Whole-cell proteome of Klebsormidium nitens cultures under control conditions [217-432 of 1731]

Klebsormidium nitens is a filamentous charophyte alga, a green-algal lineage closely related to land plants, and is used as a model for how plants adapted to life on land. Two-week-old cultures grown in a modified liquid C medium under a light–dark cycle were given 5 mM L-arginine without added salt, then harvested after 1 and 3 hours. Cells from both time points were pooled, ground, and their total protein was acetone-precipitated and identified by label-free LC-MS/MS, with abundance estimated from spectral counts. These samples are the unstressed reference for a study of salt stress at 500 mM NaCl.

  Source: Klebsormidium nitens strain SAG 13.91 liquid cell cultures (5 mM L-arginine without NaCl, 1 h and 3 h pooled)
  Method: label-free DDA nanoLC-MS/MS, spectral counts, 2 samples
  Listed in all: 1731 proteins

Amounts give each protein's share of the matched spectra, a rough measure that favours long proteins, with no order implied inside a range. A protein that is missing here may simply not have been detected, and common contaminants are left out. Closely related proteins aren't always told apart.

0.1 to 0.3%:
  KFL_000020530, Molecular chaperone HtpG [A0A1Y1HL34]
  KFL_000050610, Uncharacterized protein [A0A1Y1HHI0]
  KFL_000060400, 60S acidic ribosomal protein P0 [A0A0U9HJT9]
  KFL_000070050, Dehydrin [A0A1Y1HHU3]
  KFL_000140230, thioredoxin-dependent peroxiredoxin [A0A1Y1HJ19]
  KFL_000150100, UDP-sulfoquinovose synthase [A0A1Y1HRU5]
  KFL_000250230, Dihydrolipoyl dehydrogenase [A0A1Y1HRC3]
  KFL_000270050, Fructose-1,6-bisphosphatase, cytosolic [A0A1Y1HRP5]
  KFL_000400330, Cytochrome c oxidase subunit 6b [A0A1Y1HRU8]
  KFL_000430220, glutathione transferase [A0A1Y1HMX1]
  KFL_000440170, Transaldolase-like protein [A0A1Y1HN01]
  KFL_000480480, Mitochondrial processing peptidase [A0A1Y1HUJ3]
  KFL_000550060, SH3 domain-containing protein [A0A1Y1HPB3]
  KFL_000570400, Vacuolar H+-ATPase V1 sector subunit E [A0A0U9HIX0]
  KFL_000590280, magnesium-protoporphyrin IX monomethyl ester (oxidative) cyclase [A0A1Y1HPW6]
  KFL_000620190, Cinnamoyl CoA reductase [A0A1Y1HQ77]
  KFL_000740150, UDP-glucose 6-dehydrogenase [A0A1Y1HRF5]
  KFL_000980280, Universal stress protein family protein [A0A0U9HM14]
  KFL_001300240, Acetohydroxyacid synthase [A0A1Y1I1A9]
  KFL_001330090, Serine hydroxymethyltransferase [A0A0U9HJM4]
  KFL_001430140, Small ribosomal subunit protein eS1 [A0A1Y1I1J1]
  KFL_001810250, Chloroplast ribosomal protein L12 [A0A1Y1I698]
  KFL_001870130, Peptidase M1 family protein [A0A1Y1I356]
  KFL_001940110, Uncharacterized protein [A0A1Y1I0V7]
  KFL_001950020, Succinate--CoA ligase [A0A1Y1I573]
  KFL_002020070, Ferredoxin--nitrite reductase, chloroplastic [A0A1Y1I434]
  KFL_002060060, protein disulfide-isomerase [A0A1Y1I1J5]
  KFL_002100020, Carbonic anhydrase [A0A1Y1I4I6]
  KFL_002220170, Polyadenylate-binding protein [A0A1Y1I3W0]
  KFL_002270090, Long-chain-fatty-acid--CoA ligase [A0A1Y1I2W3]
  KFL_002280090, NAD(P)H dehydrogenase (quinone) [A0A1Y1I2Y2]
  KFL_002320080, dTDP-glucose 4-6-dehydratase/UDP-glucuronic acid decarboxylase [A0A1Y1I367]
  KFL_002600190, Malate dehydrogenase [A0A1Y1I9W7]
  KFL_002860040, Chlorophyll a b-binding family protein [A0A1Y1I5Z8]
  KFL_003400020, LL-diaminopimelate aminotransferase [A0A1Y1ICQ6]
  KFL_003800050, 60S ribosomal protein L7 family protein [A0A1Y1IEH7]
  KFL_004810130, Acetyltransferase component of pyruvate dehydrogenase complex [A0A1Y1IDP2]
  KFL_004960080, Chloroplastic PPL1 PsbP-like protein 1 [A0A1Y1IM53]
  KFL_005440020, Malonyl-CoA Acyl carrier protein transacylase [A0A1Y1IFH3]
  KFL_005460030, Alpha-MPP [A0A1Y1IG70]
  KFL_005940040, ADP/ATP translocase [A0A1Y1IKV7]
  KFL_006040070, Violaxanthin de-epoxidase [A0A1Y1IH02]
  KFL_006220030, ribose-5-phosphate isomerase [A0A1Y1IHK3]
  KFL_007570020, Rhodanese domain-containing protein [A0A1Y1IP59]
  KFL_008490030, Uncharacterized protein [A0A1Y1IQM3]

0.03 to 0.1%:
  chlI, Mg-protoporphyrin IX chelatase [A0A0U9HW03]
  KFL_000010620, 40S ribosomal protein S18 [A0A0U9HHP4]
  KFL_000060470, Nucleoside diphosphate kinase [A0A0U9HHT2]
  KFL_000070530, alpha-L-fucosidase [A0A1Y1HHZ6]
  KFL_000070600, Water dikinase [A0A1Y1HKE7]
  KFL_000080110, Uncharacterized protein [A0A1Y1HNH7]
  KFL_000080120, Coatomer subunit beta' [A0A1Y1HQK0]
  KFL_000080410, Carboxymethylenebutenolidase homolog [A0A1Y1HI40]
  KFL_000090270, Proteasome subunit alpha type [A0A1Y1HJU3]
  KFL_000090500, Chlorophyll a-b binding protein, chloroplastic [A0A1Y1HIA5]
  KFL_000120070, Uncharacterized protein [A0A1Y1HMD5]
  KFL_000120380, HSP70/HSP90 organizing protein HOP [A0A1Y1HKC2]
  KFL_000130020, NAD(P)-binding rossmann-fold superfamily protein [A0A1Y1HIT6]
  KFL_000160050, Glucose-6-phosphate 1-dehydrogenase [A0A1Y1HLQ8]
  KFL_000220220, GDP-L-fucose synthase [A0A1Y1HPT7]
  KFL_000230070, Chlorophyll a-b binding protein, chloroplastic [A0A1Y1HR07]
  KFL_000230270, Isocitrate dehydrogenase [A0A1Y1HT94]
  KFL_000240290, Rubber elongation factor protein [A0A1Y1HTD8]
  KFL_000250220, 60S ribosomal protein L9 [A0A1Y1HKM2]
  KFL_000250440, WD repeat-containing protein [A0A1Y1HRF4]
  KFL_000260550, Glutathione peroxidase [A0A1Y1HTS4]
  KFL_000270160, 3-oxoacyl-[acyl-carrier-protein] reductase [A0A1Y1HRR4]
  KFL_000290150, CBS domain-containing protein [A0A1Y1HL80]
  KFL_000300180, Malic enzyme [A0A0U9HQ40]
  KFL_000310150, Adenosine kinase [A0A1Y1HLH6]
  KFL_000310250, Nucleoside diphosphate kinase [A0A1Y1HLI1]
  KFL_000320150, Ribosome-recycling factor, chloroplastic [A0A1Y1HSH6]
  KFL_000320370, malate dehydrogenase (NADP(+)) [A0A1Y1HQS8]
  KFL_000340060, Glutaredoxin-dependent peroxiredoxin [A0A1Y1HP96]
  KFL_000370080, Acetyltransferase component of pyruvate dehydrogenase complex [A0A1Y1HMA6]
  KFL_000380130, Argininosuccinate lyase [A0A1Y1HME1]
  KFL_000390250, AICAR transformylase [A0A1Y1HMI9]
  KFL_000390330, phosphoglycerate mutase (2,3-diphosphoglycerate-independent) [A0A1Y1HMK3]
  KFL_000410210, NAD(P)-binding Rossmann-fold superfamily protein [A0A1Y1HQ58]
  KFL_000430340, Uncharacterized protein [A0A1Y1HQC4]
  KFL_000430400, ribulose-phosphate 3-epimerase [A0A1Y1HVX9]
  KFL_000440300, Delta-aminolevulinic acid dehydratase [A0A1Y1HS75]
  KFL_000450290, Glucose-6-phosphate 1-dehydrogenase [A0A1Y1HPS2]
  KFL_000450430, Coatomer subunit alpha [A0A1Y1HU83]
  KFL_000460250, Elongation factor 1-alpha [A0A1Y1HNA4]
  KFL_000470060, ATP binding cassette subfamily B [A0A1Y1HQR3]
  KFL_000490300, dihydropyrimidine dehydrogenase (NADP(+)) [A0A0U9HQY1]
  KFL_000500340, RNA-binding domain protein [A0A1Y1HTE6]
  KFL_000530070, NADH:ubiquinone oxidoreductase intermediate-associated protein 30 domain-containing protein [A0A1Y1HT58]
  KFL_000540320, aspartate-semialdehyde dehydrogenase [A0A0U9HID0]
  KFL_000550020, Alcohol dehydrogenase (NADP+) [A0A1Y1HTF9]
  KFL_000550035, GST C-terminal domain-containing protein [A0A1Y1HTZ7]
  KFL_000550160, Small ribosomal subunit protein uS2 [A0A1Y1HPC5]
  KFL_000570020, NAD(P)-binding domain-containing protein [A0A0U9HIG8]
  KFL_000570140, Serine hydroxymethyltransferase [A0A0U9HIB8]
  KFL_000570180, Photosystem I subunit IV [A0A0U9HTZ1]
  KFL_000570410, 30S ribosomal protein S3, chloroplastic [A0A0U9HIP9]
  KFL_000570460, PsbP-like [A0A0U9HL69]
  KFL_000620010, P-loop containing nucleoside triphosphate hydrolases superfamily protein [A0A1Y1HW64]
  KFL_000640270, Uncharacterized protein [A0A1Y1HQG0]
  KFL_000680270, Plastid lipid-associated protein/fibrillin conserved domain-containing protein [A0A0U9HIN3]
  KFL_000720240, carbamoyl-phosphate synthase (glutamine-hydrolyzing) [A0A1Y1HR88]
  KFL_000730200, K Homology domain-containing protein [A0A1Y1HSU6]
  KFL_000750090, coproporphyrinogen oxidase [A0A0U9HS61]
  KFL_000770290, NAD(P)-binding protein [A0A1Y1HXT7]
  KFL_000830170, Dynamin subfamily FZL [A0A1Y1HSC8]
  KFL_000850080, alanine--glyoxylate transaminase [A0A1Y1HUU1]
  KFL_000850270, Succinate--CoA ligase [A0A1Y1HXB9]
  KFL_000850300, Putative thylakoid rhodanese-like protein [A0A1Y1HSK4]
  KFL_000850360, GrpE protein homolog [A0A1Y1HSL3]
  KFL_000850400, Peptidyl-prolyl cis-trans isomerase [A0A1Y1HSL5]
  KFL_000860030, Isocitrate dehydrogenase [A0A1Y1HXE0]
  KFL_000920250, Beta-hexosaminidase [A0A0U9HL00]
  KFL_000920280, Voltage dependent anion channel [A0A0U9HJ78]
  KFL_000930210, Ferritin [A0A1Y1HTC2]
  KFL_000940120, 40S ribosomal protein S14 [A0A1Y1HVR2]
  KFL_000940250, Triosephosphate isomerase [A0A1Y1HZG8]
  KFL_001000130, Endonuclease I [A0A1Y1HYS3]
  KFL_001010270, Uncharacterized protein [A0A1Y1HWH9]
  KFL_001040350, Chlorophyll a-b binding protein, chloroplastic [A0A1Y1HWS0]
  KFL_001070270, Late embryogenesis abundant protein [A0A1Y1HZG3]
  KFL_001090160, Putative endoribonuclease [A0A1Y1I2L2]
  KFL_001100160, ornithine carbamoyltransferase [A0A1Y1HXA5]
  KFL_001220060, 60S ribosomal protein L7a [A0A1Y1I3R6]
  KFL_001220080, Uncharacterized protein [A0A1Y1HVT3]
  KFL_001300180, Reticulon-like protein [A0A1Y1HWE5]
  KFL_001340050, malate dehydrogenase [A0A1Y1I1J9]
  KFL_001360150, fumarate hydratase [A0A1Y1I4S0]
  KFL_001370250, magnesium chelatase [A0A1Y1HWY9]
  KFL_001430130, Cyclophilin-like peptidyl-prolyl cis-trans isomerase family protein [A0A1Y1I5B1]
  KFL_001490010, Glycosyl hydrolase family 10 protein [A0A1Y1HXR6]
  KFL_001580150, Dynamin family protein [A0A1Y1I3E0]
  KFL_001630110, Cytochrome b-c1 complex subunit 2, mitochondrial [A0A1Y1I048]
  KFL_001670070, NADPH-protochlorophyllide oxidoreductase [A0A1Y1I5B4]
  KFL_001690070, L-lactate dehydrogenase [A0A1Y1I3E4]
  KFL_001690160, monodehydroascorbate reductase (NADH) [A0A1Y1I754]
  KFL_001730240, Tubulin alpha chain [A0A1Y1I4D6]
  KFL_001740040, Carbonic anhydrase [A0A1Y1HZG7]
  KFL_001810200, fructokinase [A0A1Y1HZX8]
  KFL_001850120, Polyphosphate kinase-2-related domain-containing protein [A0A1Y1I6J2]
  KFL_001930040, vWA found in TerF C terminus domain-containing protein [A0A1Y1I721]
  KFL_002010200, UDP-glucuronate decarboxylase [A0A0U9HMN1]
  KFL_002090070, Adenylyl cyclase-associated protein [A0A1Y1I1R0]
  KFL_002100080, RNA helicase [A0A1Y1I9V7]
  KFL_002140050, Glutathione reductase [A0A1Y1I730]
  KFL_002280150, Sucrose-phosphatase [A0A1Y1I2Z6]
  KFL_002320140, alpha-amylase [A0A1Y1I371]
  KFL_002330150, Thylakoid lumenal 17.4 kDa protein, chloroplastic [A0A1Y1I394]
  KFL_002420120, Potassium channel beta subunit 1 [A0A1Y1IBW4]
  KFL_002480150, Elongation factor Tu [A0A1Y1IAD6]
  KFL_002510080, DUF4149 domain-containing protein [A0A1Y1I9E1]
  KFL_002520060, Photosystem II Psb27 protein [A0A1Y1IAK8]
  KFL_002580030, Ferritin [A0A1Y1I4I9]
  KFL_002580060, Cytosolic aminopeptidase family protein [A0A1Y1IAW2]
  KFL_002700070, Alpha-mannosidase [A0A1Y1IDC6]
  KFL_002760010, Chlorophyll a-b binding protein, chloroplastic [A0A1Y1I5G9]
  KFL_002790040, 40S ribosomal protein S8 [A0A1Y1I5M7]
  KFL_003110020, Uncharacterized protein [A0A1Y1ICI3]
  KFL_003200100, Metallopeptidase M24 family protein [A0A1Y1IFN7]
  KFL_003260030, YtxH domain-containing protein [A0A1Y1I7U5]
  KFL_003330040, PEBP (Phosphatidylethanolamine-binding protein) family protein [A0A1Y1I9A3]
  KFL_003380060, Phosphomannomutase [A0A1Y1IDM3]
  KFL_003410090, TauD/TfdA-like domain-containing protein [A0A1Y1IBB3]
  KFL_003420140, Pgr5-like protein b [A0A1Y1I8G4]
  KFL_003530110, DM2 domain-containing protein [A0A1Y1IH29]
  KFL_003550030, Chloroplast inner envelope translocon protein [A0A1Y1I906]
  KFL_003600020, 60S ribosomal protein L13A family [A0A1Y1IAF5]
  KFL_003600040, 60S ribosomal protein L23A [A0A1Y1I9A1]
  KFL_003660210, Pyruvate kinase [A0A1Y1IDZ1]
  KFL_003690110, 2-oxoglutarate dehydrogenase, mitochondrial [A0A1Y1I9R7]
  KFL_003800020, Alpha-1,4 glucan phosphorylase [A0A1Y1IGF0]
  KFL_003820050, Glutathione S-transferase [A0A1Y1IAA3]
  KFL_004160110, Heat shock protein 90 [A0A1Y1IJJ1]
  KFL_004210060, GDP-mannose 4,6-dehydratase [A0A1Y1IJP5]
  KFL_004400070, Ribosomal protein [A0A1Y1ICC3]
  KFL_004560140, 40S ribosomal protein S4 [A0A1Y1IDU3]
  KFL_004610040, 60S ribosomal protein L13 [A0A1Y1IH52]
  KFL_004650030, 60S ribosomal protein L5 [A0A1Y1IL76]
  KFL_004870060, 60S ribosomal protein L14 [A0A1Y1IIZ6]
  KFL_004880040, 60S ribosomal protein L6 [A0A1Y1IHX8]
  KFL_004880080, Gamma carbonic anhydrase [A0A1Y1IET7]
  KFL_004910080, LysM domain containing protein [A0A1Y1IE00]
  KFL_004960030, Threonine synthase [A0A1Y1IEZ9]
  KFL_005040020, PsbP C-terminal domain-containing protein [A0A1Y1IMB4]
  KFL_005150080, Putative isocitrate lyase [A0A1Y1IEK4]
  KFL_005290020, Histidine-containing phosphotransfer protein [A0A1Y1ILH8]
  KFL_005290100, glucose-6-phosphate 1-epimerase [A0A1Y1IF09]
  KFL_005470060, Glutamate dehydrogenase [A0A1Y1IFL0]
  KFL_005570060, Golgi-localized GRIP domain-containing protein [A0A1Y1ILV0]
  KFL_006090010, RNA recognition motif containing protein [A0A1Y1IH49]
  KFL_006310030, Superoxide dismutase [A0A1Y1II22]
  KFL_006370030, Rhodanese domain-containing protein [A0A1Y1IQL1]
  KFL_006370070, Coatomer subunit gamma [A0A1Y1IJV9]
  KFL_006500050, Fungal lipase-like domain-containing protein [A0A1Y1IMX6]
  KFL_006860010, Glutaredoxin domain-containing protein [A0A1Y1IJB2]
  KFL_006990030, Uncharacterized protein [A0A1Y1IQJ7]
  KFL_007010060, D-lactate dehydratase [A0A1Y1IP10]
  KFL_007200020, GTP-binding nuclear protein [A0A1Y1IK00]
  KFL_007340010, Calmodulin [A0A1Y1IPL3]
  KFL_007360090, TPM domain-containing protein [A0A1Y1IJZ8]
  KFL_007370010, 40S ribosomal protein S5 [A0A1Y1IPM7]
  KFL_007720030, Arginine biosynthesis bifunctional protein ArgJ, chloroplastic [A0A1Y1IQ51]
  KFL_007930010, Glycosyltransferase [A0A1Y1ITG5]
  KFL_007960030, Transaldolase [A0A1Y1ITH6]
  KFL_008810040, PSI subunit V [A0A1Y1ILZ9]
  KFL_008850010, phosphoenolpyruvate carboxylase [A0A1Y1IRQ4]
  KFL_009050040, 60S ribosomal protein L18a [A0A1Y1IPP7]
  KFL_009870020, Biotin carboxylase [A0A1Y1IN58]
  KFL_010210050, 60S acidic ribosomal protein P1 [A0A1Y1IT36]
  KFL_010330020, Ribosomal protein L3 [A0A1Y1INM8]
  KFL_010330030, Aspartic proteinase [A0A1Y1IUI6]
  KFL_011560020, Fungal-type protein kinase domain-containing protein [A0A1Y1IS21]
  KFL_012460010, thioredoxin-dependent peroxiredoxin [A0A1Y1IXJ3]
  KFL_013690020, Acyl CoA Binding Protein [A0A1Y1IV17]
  ndhHa, NAD(P)H-quinone oxidoreductase subunit H, chloroplastic [A0A0U9HLH2]
  ndhK, NAD(P)H-quinone oxidoreductase subunit K, chloroplastic [A0A0U9HKS2]